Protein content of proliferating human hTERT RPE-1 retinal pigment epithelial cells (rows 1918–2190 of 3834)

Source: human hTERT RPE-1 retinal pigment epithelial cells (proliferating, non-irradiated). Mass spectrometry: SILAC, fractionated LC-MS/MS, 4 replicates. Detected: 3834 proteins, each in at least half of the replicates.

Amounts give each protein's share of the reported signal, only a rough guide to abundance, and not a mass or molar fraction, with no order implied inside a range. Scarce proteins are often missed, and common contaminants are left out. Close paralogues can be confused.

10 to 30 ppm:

| symbol | protein name |
| --- | --- |
| AAAS | Aladin |
| AARSD1 | Alanyl-tRNA editing protein Aarsd1 |
| ACADSB | Short/branched chain specific acyl-CoA dehydrogenase, mitochondrial |
| ACSL4 | Long-chain-fatty-acid--CoA ligase 4 |
| ACTA2/ACTG2 | Actin, aortic smooth muscle |
| ACY1 | Aminoacylase-1 |
| ADPGK | ADP-dependent glucokinase |
| AFG2A | ATPase family gene 2 protein homolog A |
| AIDA | Axin interactor, dorsalization-associated protein |
| AKAP8 | A-kinase anchor protein 8 |
| ALG13 | UDP-N-acetylglucosamine transferase subunit ALG13 |
| AMPD2 | AMP deaminase 2 |
| ANKLE2 | Ankyrin repeat and LEM domain-containing protein 2 |
| ARF5 | ADP-ribosylation factor 5 |
| ARF6 | ADP-ribosylation factor 6 |
| ARHGEF2 | Rho guanine nucleotide exchange factor 2 |
| ATG16L1 | Autophagy-related protein 16-1 |
| ATP2C1 | Calcium-transporting ATPase type 2C member 1 |
| ATP6V0D1 | V-type proton ATPase subunit d 1 |
| ATP8B1 | Phospholipid-transporting ATPase IC |
| BAG6 | Large proline-rich protein BAG6 |
| BAIAP2 | BAR/IMD domain-containing adapter protein 2 |
| BPNT2 | Golgi-resident adenosine 3',5'-bisphosphate 3'-phosphatase |
| BRCC3 | Lys-63-specific deubiquitinase BRCC36 |
| CAMK2G | Calcium/calmodulin-dependent protein kinase type II subunit gamma |
| CC2D1B | Coiled-coil and C2 domain-containing protein 1B |
| CCDC22 | Coiled-coil domain-containing protein 22 |
| CCDC50 | Coiled-coil domain-containing protein 50 |
| CIAPIN1 | Anamorsin |
| CLASP2 | CLIP-associating protein 2 |
| CLPX | ATP-dependent clpX-like chaperone, mitochondrial |
| CLUH | Clustered mitochondria protein homolog |
| CNPY3 | Protein canopy homolog 3 |
| COL4A2 | Collagen alpha-2(IV) chain |
| COPS6 | COP9 signalosome complex subunit 6 |
| COX17 | Cytochrome c oxidase copper chaperone |
| CPA4 | Carboxypeptidase A4 |
| CPD | Carboxypeptidase D |
| CPSF2 | Cleavage and polyadenylation specificity factor subunit 2 |
| CPSF4 | Cleavage and polyadenylation specificity factor subunit 4 |
| CSRP2 | Cysteine and glycine-rich protein 2 |
| CTTNBP2NL | CTTNBP2 N-terminal-like protein |
| CUL3 | Cullin-3 |
| CUL4A | Cullin-4A |
| CUX1 | Homeobox protein cut-like 1 |
| CYP51A1 | Lanosterol 14-alpha demethylase |
| DAD1 | Dolichyl-diphosphooligosaccharide--protein glycosyltransferase subunit DAD1 |
| DAP3 | Small ribosomal subunit protein mS29 |
| DCAF13 | DDB1- and CUL4-associated factor 13 |
| DCPS | m7GpppX diphosphatase |
| DCTN3 | Dynactin subunit 3 |
| DDX23 | Probable ATP-dependent RNA helicase DDX23 |
| DNAJA3 | DnaJ homolog subfamily A member 3, mitochondrial |
| DNAJB6 | DnaJ homolog subfamily B member 6 |
| DNAJC10 | DnaJ homolog subfamily C member 10 |
| DNTTIP2 | Deoxynucleotidyltransferase terminal-interacting protein 2 |
| DRG2 | Developmentally-regulated GTP-binding protein 2 |
| ECD | Protein ecdysoneless homolog |
| EDC4 | Enhancer of mRNA-decapping protein 4 |
| EFEMP1 | EGF-containing fibulin-like extracellular matrix protein 1 |
| EIF2B2 | Translation initiation factor eIF2B subunit beta |
| EIF3H | Eukaryotic translation initiation factor 3 subunit H |
| EIF4G3 | Eukaryotic translation initiation factor 4 gamma 3 |
| ELP1 | Elongator complex protein 1 |
| EML3 | Echinoderm microtubule-associated protein-like 3 |
| EML4 | Echinoderm microtubule-associated protein-like 4 |
| EXOC1 | Exocyst complex component 1 |
| EXOC6B | Exocyst complex component 6B |
| EXOC8 | Exocyst complex component 8 |
| EXOSC7 | Exosome complex component RRP42 |
| FAF1 | FAS-associated factor 1 |
| FDFT1 | Squalene synthase |
| FKBP11 | Peptidyl-prolyl cis-trans isomerase FKBP11 |
| FMR1 | Fragile X messenger ribonucleoprotein 1 |
| FRYL | Protein furry homolog-like |
| FSTL1 | Follistatin-related protein 1 |
| FYCO1 | FYVE and coiled-coil domain-containing protein 1 |
| G3BP1 | Ras GTPase-activating protein-binding protein 1 |
| GALNT7 | N-acetylgalactosaminyltransferase 7 |
| GATAD2B | Transcriptional repressor p66-beta |
| GATD1 | Glutamine amidotransferase-like class 1 domain-containing protein 1 |
| GEMIN4 | Gem-associated protein 4 |
| GGH | Gamma-glutamyl hydrolase |
| GIT1 | ARF GTPase-activating protein GIT1 |
| GMDS | GDP-mannose 4,6 dehydratase |
| GNA11 | Guanine nucleotide-binding protein subunit alpha-11 |
| GNPDA1 | Glucosamine-6-phosphate deaminase 1 |
| GOLPH3 | Golgi phosphoprotein 3 |
| GOSR1 | Golgi SNAP receptor complex member 1 |
| GRIPAP1 | GRIP1-associated protein 1 |
| GSK3B | Glycogen synthase kinase-3 beta |
| GTF3C3 | General transcription factor 3C polypeptide 3 |
| GTPBP1 | GTP-binding protein 1 |
| HEXIM1 | Protein HEXIM1 |
| HM13 | Signal peptide peptidase |
| HMBS | Porphobilinogen deaminase |
| HSPA14 | Heat shock 70 kDa protein 14 |
| IDH3G | Isocitrate dehydrogenase [NAD] subunit gamma, mitochondrial |
| IFT25 | Intraflagellar transport protein 25 homolog |
| IFT27 | Intraflagellar transport protein 27 homolog |
| IMP3 | U3 small nucleolar ribonucleoprotein protein IMP3 |
| IMPDH1 | Inosine-5'-monophosphate dehydrogenase 1 |
| INPPL1 | Phosphatidylinositol 3,4,5-trisphosphate 5-phosphatase 2 |
| IRF2BP2 | Interferon regulatory factor 2-binding protein 2 |
| ITPRID2 | Protein ITPRID2 |
| KIAA0319L | Dyslexia-associated protein KIAA0319-like protein |
| KIF11 | Kinesin-like protein KIF11 |
| LAMB4 | Laminin subunit beta-4 |
| LAMTOR5 | Ragulator complex protein LAMTOR5 |
| LIPA | Lysosomal acid lipase/cholesteryl ester hydrolase |
| LOXL2 | Lysyl oxidase homolog 2 |
| LPCAT2 | Lysophosphatidylcholine acyltransferase 2 |
| LRBA | Lipopolysaccharide-responsive and beige-like anchor protein |
| LRRFIP2 | Leucine-rich repeat flightless-interacting protein 2 |
| LSM12 | Protein LSM12 |
| LSM14A | Protein LSM14 homolog A |
| MAGOH/MAGOHB | Protein mago nashi homolog |
| MAK16 | Protein MAK16 homolog |
| MAP1S | Microtubule-associated protein 1S |
| MAPK14 | Mitogen-activated protein kinase 14 |
| Mgu | Uroporphyrinogen-III synthase |
| MLEC | Malectin |
| MRPL37 | Large ribosomal subunit protein mL37 |
| MRPL38 | Large ribosomal subunit protein mL38 |
| MRPL47 | Large ribosomal subunit protein uL29m |
| MRPL48 | Large ribosomal subunit protein mL48 |
| MRPL53 | Large ribosomal subunit protein mL53 |
| MRPL58 | Large ribosomal subunit protein mL62 |
| MRPS18B | Small ribosomal subunit protein mS40 |
| MRPS26 | Small ribosomal subunit protein mS26 |
| MRPS27 | Small ribosomal subunit protein mS27 |
| MRPS35 | Small ribosomal subunit protein mS35 |
| MTOR | Serine/threonine-protein kinase mTOR |
| MYL9 | Myosin regulatory light polypeptide 9 |
| MYO18A | Unconventional myosin-XVIIIa |
| NAA10 | N-alpha-acetyltransferase 10 |
| NAA25 | N-alpha-acetyltransferase 25, NatB auxiliary subunit |
| NAT10 | RNA cytidine acetyltransferase |
| NDRG3 | Protein NDRG3 |
| NDUFB11 | NADH dehydrogenase [ubiquinone] 1 beta subcomplex subunit 11, mitochondrial |
| NEDD4 | E3 ubiquitin-protein ligase NEDD4 |
| NEDD4L | E3 ubiquitin-protein ligase NEDD4-like |
| NEGR1 | Neuronal growth regulator 1 |
| NF2 | Merlin |
| NFS1 | Cysteine desulfurase |
| NFU1 | NFU1 iron-sulfur cluster scaffold homolog, mitochondrial |
| NME3 | Nucleoside diphosphate kinase 3 |
| NOL6 | Nucleolar protein 6 |
| NOSIP | Nitric oxide synthase-interacting protein |
| NQO2 | Ribosyldihydronicotinamide dehydrogenase [quinone] |
| NT5C2 | Cytosolic purine 5'-nucleotidase |
| NUDT3 | Diphosphoinositol polyphosphate phosphohydrolase 1 |
| NUDT4/NUDT11/NUDT10 | Diphosphoinositol polyphosphate phosphohydrolase 2 |
| NUP160 | Nuclear pore complex protein Nup160 |
| NUP188 | Nucleoporin NUP188 |
| OSBPL8 | Oxysterol-binding protein-related protein 8 |
| OSBPL9 | Oxysterol-binding protein-related protein 9 |
| OVCA2 | Esterase OVCA2 |
| PAXX | Protein PAXX |
| PBDC1 | Protein PBDC1 |
| PDAP1 | 28 kDa heat- and acid-stable phosphoprotein |
| PDCD10 | Programmed cell death protein 10 |
| PDE5A | cGMP-specific 3',5'-cyclic phosphodiesterase |
| PDHB | Pyruvate dehydrogenase E1 component subunit beta, mitochondrial |
| PELO | Protein pelota homolog |
| PEX19 | Peroxisomal biogenesis factor 19 |
| PGRMC1 | Membrane-associated progesterone receptor component 1 |
| PIH1D1 | PIH1 domain-containing protein 1 |
| PLAU | Urokinase-type plasminogen activator |
| PLCG1 | 1-phosphatidylinositol 4,5-bisphosphate phosphodiesterase gamma-1 |
| PLEKHF2 | Pleckstrin homology domain-containing family F member 2 |
| PMVK | Phosphomevalonate kinase |
| PPAT | Amidophosphoribosyltransferase |
| PPID | Peptidyl-prolyl cis-trans isomerase D |
| PPP1R13L | RelA-associated inhibitor |
| PPT1 | Palmitoyl-protein thioesterase 1 |
| PRCP | Lysosomal Pro-X carboxypeptidase |
| PRKCA/PRKCB | Protein kinase C alpha type |
| PRKCI | Protein kinase C iota type |
| PRPSAP1 | Phosphoribosyl pyrophosphate synthase-associated protein 1 |
| PSME4 | Proteasome activator complex subunit 4 |
| PSMG2 | Proteasome assembly chaperone 2 |
| PYCR3 | Pyrroline-5-carboxylate reductase 3 |
| RABAC1 | Prenylated Rab acceptor protein 1 |
| RAP2B | Ras-related protein Rap-2b |
| RB1 | Retinoblastoma-associated protein |
| RBM10 | RNA-binding protein 10 |
| RBM12B | RNA-binding protein 12B |
| RBM28 | RNA-binding protein 28 |
| RBX1 | E3 ubiquitin-protein ligase RBX1 |
| RCC1 | Regulator of chromosome condensation |
| RDH11 | Retinol dehydrogenase 11 |
| RER1 | Protein RER1 |
| RETSAT | All-trans-retinol 13,14-reductase |
| RFC3 | Replication factor C subunit 3 |
| RFC4 | Replication factor C subunit 4 |
| RFTN1 | Raftlin |
| RHOG | Rho-related GTP-binding protein RhoG |
| RHOT2 | Mitochondrial Rho GTPase 2 |
| RNASEH2B | Ribonuclease H2 subunit B |
| RNF20 | E3 ubiquitin-protein ligase BRE1A |
| RPAP3 | RNA polymerase II-associated protein 3 |
| RTF1 | RNA polymerase-associated protein RTF1 homolog |
| S100A16 | Protein S100-A16 |
| SAMD7 | Sterile alpha motif domain-containing protein 7 |
| SAP18 | Histone deacetylase complex subunit SAP18 |
| SDF2 | Stromal cell-derived factor 2 |
| SEC14L2 | SEC14-like protein 2 |
| SEC24B | Protein transport protein Sec24B |
| SEPTIN10 | Septin-10 |
| SERPINB8 | Serpin B8 |
| SERPINF1 | Pigment epithelium-derived factor |
| SH3GLB2 | Endophilin-B2 |
| SLC12A2 | Solute carrier family 12 member 2 |
| SLC25A13 | Electrogenic aspartate/glutamate antiporter SLC25A13, mitochondrial |
| SLC35A4 | SLC35A4 upstream open reading frame protein |
| SLC35B2 | Adenosine 3'-phospho 5'-phosphosulfate transporter 1 |
| SLTM | SAFB-like transcription modulator |
| SMAD2 | Mothers against decapentaplegic homolog 2 |
| SMARCA4 | SWI/SNF-related matrix-associated actin-dependent regulator of chromatin subfamily A member 4 |
| SMCHD1 | Structural maintenance of chromosomes flexible hinge domain-containing protein 1 |
| SNAPIN | SNARE-associated protein Snapin |
| SNRPC | U1 small nuclear ribonucleoprotein C |
| SOD2 | Superoxide dismutase [Mn], mitochondrial |
| SPAG7 | Sperm-associated antigen 7 |
| SPECC1L | Cytospin-A |
| SPTLC1 | Serine palmitoyltransferase 1 |
| SRP14 | Signal recognition particle 14 kDa protein |
| SRP19 | Signal recognition particle 19 kDa protein |
| SUPT4H1 | Transcription elongation factor SPT4 |
| SUPT5H | Transcription elongation factor SPT5 |
| SVIL | Supervillin |
| SYNC | Syncoilin |
| SYNJ2 | Synaptojanin-2 |
| SYNPO | Synaptopodin |
| TBC1D23 | TBC1 domain family member 23 |
| TBC1D9B | TBC1 domain family member 9B |
| TELO2 | Telomere length regulation protein TEL2 homolog |
| TESK2 | Dual specificity testis-specific protein kinase 2 |
| THUMPD3 | tRNA (guanine(6)-N(2))-methyltransferase THUMP3 |
| TIMM8B | Mitochondrial import inner membrane translocase subunit Tim8 B |
| TMA16 | Translation machinery-associated protein 16 |
| TRAM2 | Translocating chain-associated membrane protein 2 |
| TRIP4 | Activating signal cointegrator 1 |
| TSR1 | Pre-rRNA-processing protein TSR1 homolog |
| TTC4 | Tetratricopeptide repeat protein 4 |
| TUBGCP2 | Gamma-tubulin complex component 2 |
| TXNDC12 | Thioredoxin domain-containing protein 12 |
| U2SURP | U2 snRNP-associated SURP motif-containing protein |
| UBE2L3 | Ubiquitin-conjugating enzyme E2 L3 |
| UBE2R2 | Ubiquitin-conjugating enzyme E2 R2 |
| UBE2S | Ubiquitin-conjugating enzyme E2 S |
| UBL4A | Ubiquitin-like protein 4A |
| UBQLN4 | Ubiquilin-4 |
| UBXN1 | UBX domain-containing protein 1 |
| UCHL5 | Ubiquitin carboxyl-terminal hydrolase isozyme L5 |
| UFM1 | Ubiquitin-fold modifier 1 |
| UQCRB | Cytochrome b-c1 complex subunit 7 |
| UQCRC2 | Cytochrome b-c1 complex subunit 2, mitochondrial |
| VBP1 | Prefoldin subunit 3 |
| VKORC1 | Vitamin K epoxide reductase complex subunit 1 |
| VPS25 | Vacuolar protein-sorting-associated protein 25 |
| VPS45 | Vacuolar protein sorting-associated protein 45 |
| WASF1 | Actin-binding protein WASF1 |
| WASHC5 | WASH complex subunit 5 |
| WDR11 | WD repeat-containing protein 11 |
| WDR26 | WD repeat-containing protein 26 |
| WNT5B | Protein Wnt-5b |
| XPOT | Exportin-T |
| YME1L1 | ATP-dependent zinc metalloprotease YME1L1 |
| YTHDF3 | YTH domain-containing family protein 3 |
| ZNF638 | Zinc finger protein 638 |
| ZW10 | Centromere/kinetochore protein zw10 homolog |